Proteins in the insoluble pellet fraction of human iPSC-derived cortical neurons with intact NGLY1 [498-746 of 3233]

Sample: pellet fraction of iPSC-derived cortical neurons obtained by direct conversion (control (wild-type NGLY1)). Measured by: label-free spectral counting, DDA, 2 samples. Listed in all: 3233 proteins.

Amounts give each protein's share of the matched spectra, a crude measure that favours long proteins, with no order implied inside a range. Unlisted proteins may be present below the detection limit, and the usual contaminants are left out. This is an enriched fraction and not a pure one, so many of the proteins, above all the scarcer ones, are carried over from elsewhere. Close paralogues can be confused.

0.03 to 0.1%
Gene	Protein id	Usual location
ABCF1	Q8NE71	cytoplasm and nucleus
ABHD10	Q9NUJ1	mitochondrion
ACSL1	P33121	mitochondrion and peroxisome
ADD1	P35611	cytoplasm and cytoskeleton
ADD2	P35612	cytoplasm and cytoskeleton
AGPS	O00116	peroxisome
AKR1C1	Q04828	cytoplasm and cytosol
ALDH1L2	Q3SY69	mitochondrion
ALDH3A2	P51648	microsome membrane and endoplasmic reticulum
ALDH4A1	P30038	mitochondrion
ALDH9A1	P49189	cytoplasm and cytosol
ANKFY1	Q9P2R3	cytoplasm and endosome membrane
AP2A1	O95782	cell membrane and membrane
AP2M1	Q96CW1	cell membrane and membrane
AP3D1	O14617	cytoplasm and Golgi
ARF4	P18085	Golgi and membrane
ARHGAP1	Q07960	cytoplasm
ARHGAP35	Q9NRY4	cytoplasm and cytoskeleton
ARHGEF2	Q92974	cytoplasm and cytoskeleton
ARPC2	O15144	cytoplasm and cytoskeleton
ASNS	P08243	
ATAT1	Q5SQI0	cytoplasm and membrane
ATP1B1	P05026	cell membrane and apical cell membrane
ATP5PB	P24539	mitochondrion
ATP5PO	P48047	mitochondrion
ATP6V1E1	P36543	apical cell membrane and cytoplasmic vesicle
BAZ1B	Q9UIG0	nucleus
BCAT1	P54687	cytoplasm
CACYBP	Q9HB71	nucleus and cytoplasm
CAMKV	Q8NCB2	cell membrane and cytoplasmic vesicle membrane
CBS	P35520	cytoplasm and nucleus
CBX5	P45973	nucleus and chromosome
CCAR2	Q8N163	nucleus and cytoplasm
CCDC47	Q96A33	endoplasmic reticulum and rough endoplasmic reticulum membrane
CDC42BPB	Q9Y5S2	cytoplasm and cell membrane
CHCHD3	Q9NX63	mitochondrion and cytoplasm
CKMT1A	P12532	mitochondrion
CLASP2	O75122	cytoplasm and cytoskeleton
CLU	P10909	secreted and cytoplasm
CMPK1	P30085	nucleus and cytoplasm
CNOT1	A5YKK6	cytoplasm and p-body
CNP	P09543	membrane and melanosome
COPS4	Q9BT78	cytoplasm and nucleus
CORO7	P57737	Golgi and cytoplasmic vesicle
CPE	P16870	cytoplasmic vesicle and secretory vesicle
CRYZ	Q08257	cytoplasm
CTBP1	Q13363	cytoplasm and nucleus
CTBP2	P56545	nucleus and synapse
CTNNA2	P26232	cell membrane and cytoplasm
CTPS2	Q9NRF8	
CTSD	P07339	lysosome and melanosome
CYFIP2	Q96F07	cytoplasm and nucleus
CYP51A1	Q16850	endoplasmic reticulum and microsome membrane
DCXR	Q7Z4W1	membrane
DDOST	P39656	endoplasmic reticulum
DDX6	P26196	cytoplasm and p-body
DEK	P35659	nucleus
DLAT	P10515	mitochondrion
DLD	P09622	mitochondrion and nucleus
DNAJA2	O60884	membrane
DNAJB11	Q9UBS4	endoplasmic reticulum
DNAJC11	Q9NVH1	mitochondrion
DNM2	P50570	cytoplasm and cytoskeleton
DOCK11	Q5JSL3	
DOCK7	Q96N67	cell projection and axon
DSTN	P60981	
DYNC1I2	Q13409	cytoplasm and cytoskeleton
DYNC1LI2	O43237	cytoplasm and cytoskeleton
EIF2S1	P05198	cytoplasm and stress granule
EIF3B	P55884	cytoplasm and stress granule
EIF3C	Q99613	cytoplasm
EIF3D	O15371	cytoplasm
EIF3E	P60228	cytoplasm and nucleus
EIF4A2	Q14240	
EIF4G1	Q04637	cytoplasm and nucleus
EIF5	P55010	cytoplasm
ELAVL1	Q15717	cytoplasm and nucleus
ELAVL4	P26378	cytoplasm and perikaryon
EML4	Q9HC35	cytoplasm and cytoskeleton
ERLIN2	O94905	endoplasmic reticulum
EXOC4	Q96A65	midbody and midbody ring
FABP5	Q01469	cytoplasm and nucleus
FAF2	Q96CS3	cytoplasm and lipid droplet
FERMT2	Q96AC1	cytoplasm and cell cortex
FH	P07954	mitochondrion and cytoplasm
FLNA	P21333	cytoplasm and cell cortex
FSD1	Q9BTV5	cytoplasm and cytoskeleton
GFM1	Q96RP9	mitochondrion
GPX1	P07203	cytoplasm and mitochondrion
GRIPAP1	Q4V328	early endosome membrane and recycling endosome membrane
GSPT1	P15170	
GSTM2	P28161	cytoplasm
H1-5	P16401	nucleus and chromosome
HACD3	Q9P035	endoplasmic reticulum
HDAC6	Q9UBN7	cytoplasm and cytoskeleton
HDLBP	Q00341	cytoplasm and nucleus
HELZ	P42694	nucleus
HIBCH	Q6NVY1	mitochondrion
HINT1	P49773	cytoplasm and nucleus
HMGB1	P09429	nucleus and chromosome
HNRNPA0	Q13151	nucleus
HNRNPDL	O14979	nucleus and cytoplasm
HNRNPF	P52597	nucleus and nucleoplasm
HNRNPH3	P31942	nucleus
HSPA12A	O43301	cytoplasm and nucleus
HSPB1	P04792	cytoplasm and nucleus
IDH3B	O43837	mitochondrion
ILF2	Q12905	nucleus and nucleolus
ILVBL	A1L0T0	endoplasmic reticulum
IPO7	O95373	cytoplasm and nucleus
IPO9	Q96P70	cytoplasm and nucleus
KARS1	Q15046	cytoplasm and cytosol
KHDRBS1	Q07666	nucleus and cytoplasm
KHSRP	Q92945	nucleus and cytoplasm
KIDINS220	Q9ULH0	membrane and late endosome
KIF21A	Q7Z4S6	cytoplasm and cytoskeleton
LAP3	P28838	cytoplasm
LDHB	P07195	cytoplasm and mitochondrion
LIN28A	Q9H9Z2	cytoplasm and rough endoplasmic reticulum
LMAN1	P49257	endoplasmic reticulum and Golgi
LMAN2	Q12907	endoplasmic reticulum and Golgi
LMNB2	Q03252	nucleus
LYPLA2	O95372	cytoplasm
MAP2K2	P36507	cytoplasm and membrane
MAPK1	P28482	cytoplasm and cytoskeleton
MAPRE1	Q15691	cytoplasm and cytoskeleton
MAPT	P10636	cytoplasm and cytosol
MCM3	P25205	nucleus and chromosome
MCM4	P33991	nucleus and chromosome
MDN1	Q9NU22	nucleus and nucleolus
ME2	P23368	mitochondrion
MMUT	P22033	mitochondrion and cytoplasm
MPP2	Q14168	cytoplasm and cytoskeleton
MSH6	P52701	nucleus and chromosome
MTHFD1L	Q6UB35	mitochondrion
NAGK	Q9UJ70	
NANS	Q9NR45	
NAPA	P54920	cell membrane
NAT10	Q9H0A0	nucleus and nucleolus
NCBP1	Q09161	nucleus and cytoplasm
NCL	P19338	nucleus and nucleolus
NCLN	Q969V3	endoplasmic reticulum
NDUFA10	O95299	mitochondrion
NDUFA9	Q16795	mitochondrion
NES	P48681	
NSDHL	Q15738	endoplasmic reticulum and lipid droplet
NUP155	O75694	nucleus and nuclear pore complex
NUP210	Q8TEM1	nucleus and nuclear pore complex
NUP93	Q8N1F7	nucleus and nuclear pore complex
OCRL	Q01968	cytoplasmic vesicle and phagosome membrane
OTUB1	Q96FW1	cytoplasm
OXSR1	O95747	cytoplasm
PABPC4	Q13310	cytoplasm
PANK4	Q9NVE7	cytoplasm
PARK7	Q99497	cell membrane and cytoplasm
PCBP2	Q15366	nucleus and cytoplasm
PCYOX1	Q9UHG3	lysosome
PDIA6	Q15084	endoplasmic reticulum and cell membrane
PEBP1	P30086	cytoplasm
PELP1	Q8IZL8	nucleus and nucleolus
PFKP	Q01813	cytoplasm
PGM1	P36871	cytoplasm
PITRM1	Q5JRX3	mitochondrion
PLAA	Q9Y263	nucleus and cytoplasm
PLD3	Q8IV08	endoplasmic reticulum and lysosome
PLEC	Q15149	cytoplasm and cytoskeleton
PLXNA1	Q9UIW2	cell membrane
PMPCA	Q10713	mitochondrion
PMVK	Q15126	cytoplasm and cytosol
PPA1	Q15181	cytoplasm
PPIB	P23284	virion and endoplasmic reticulum
PPP1R7	Q15435	nucleus
PPP2R5D	Q14738	cytoplasm and nucleus
PRDX2	P32119	cytoplasm
PRDX6	P30041	cytoplasm and lysosome
PRKAR2B	P31323	cytoplasm and cell membrane
PRKRA	O75569	cytoplasm and perinuclear region
PRMT1	Q99873	nucleus and nucleoplasm
PRMT5	O14744	cytoplasm and nucleus
PRPF19	Q9UMS4	nucleus and nucleoplasm
PRPF6	O94906	nucleus and nucleoplasm
PSIP1	O75475	nucleus
PSMD14	O00487	
PSPC1	Q8WXF1	nucleus and nucleolus
PTPN1	P18031	endoplasmic reticulum
PTPRS	Q13332	cell membrane and cell projection
PYCR1	P32322	mitochondrion
RAB1A	P62820	Golgi and endoplasmic reticulum
RABGAP1	Q9Y3P9	cytoplasm and cytosol
RBBP7	Q16576	nucleus
RBM14	Q96PK6	nucleus and nucleolus
RBM39	Q14498	nucleus
RCC2	Q9P258	nucleus and nucleolus
RPL10A	P62906	cytoplasm
RPL13	P26373	cytoplasm
RPL14	P50914	cytoplasm
RPL17	P18621	cytoplasm
RPL18A	Q02543	cytoplasm
RPL26	P61254	cytoplasm
RPL5	P46777	cytoplasm and nucleus
RPL9	P32969	cytoplasm
RPLP0	P05388	nucleus and cytoplasm
RPS10	P46783	cytoplasm and nucleus
RPS11	P62280	cytoplasm and nucleus
RPS13	P62277	cytoplasm and nucleus
RPS14	P62263	cytoplasm and nucleus
RPS15A	P62244	cytoplasm and nucleus
RPS16	P62249	cytoplasm and nucleus
RPS18	P62269	cytoplasm
RPS2	P15880	cytoplasm and nucleus
RTN4	Q9NQC3	endoplasmic reticulum and cell membrane
SACM1L	Q9NTJ5	endoplasmic reticulum and Golgi
SAMM50	Q9Y512	mitochondrion and cytoplasm
SAR1A	Q9NR31	endoplasmic reticulum and Golgi
SEC63	Q9UGP8	endoplasmic reticulum
SEMA3C	Q99985	secreted
SEPTIN3	Q9UH03	cytoplasm and cytoskeleton
SEPTIN9	Q9UHD8	cytoplasm and cytoskeleton
SFXN1	Q9H9B4	mitochondrion
SLC25A3	Q00325	mitochondrion
SLC25A5	P05141	mitochondrion and membrane
SMARCA4	P51532	nucleus
SMC1A	Q14683	nucleus and chromosome
SNX2	O60749	early endosome membrane and cell projection
SRP72	O76094	cytoplasm and endoplasmic reticulum
SRSF7	Q16629	nucleus and cytoplasm
SSBP1	Q04837	mitochondrion
STX1B	P61266	membrane and nucleus
SUCLG1	P53597	mitochondrion
TALDO1	P37837	nucleus and cytoplasm
TARDBP	Q13148	nucleus and cytoplasm
TBCD	Q9BTW9	cell junction and tight junction
TEX10	Q9NXF1	nucleus and nucleoplasm
TLN2	Q9Y4G6	cytoplasm and cell junction
TOMM40	O96008	mitochondrion
TRIM71	Q2Q1W2	cytoplasm and p-body
TRMT10C	Q7L0Y3	mitochondrion
TUBB4A	P04350	cytoplasm and cytoskeleton
UGDH	O60701	
USO1	O60763	cytoplasm and cytosol
USP11	P51784	nucleus and cytoplasm
USP14	P54578	cytoplasm and cell membrane
VAPA	Q9P0L0	endoplasmic reticulum and cell membrane
VAT1L	Q9HCJ6	
VDAC3	Q9Y277	mitochondrion and membrane
XPNPEP1	Q9NQW7	cytoplasm and cytosol
XPO5	Q9HAV4	nucleus and cytoplasm
YWHAH	Q04917	
ZNF512	Q96ME7	nucleus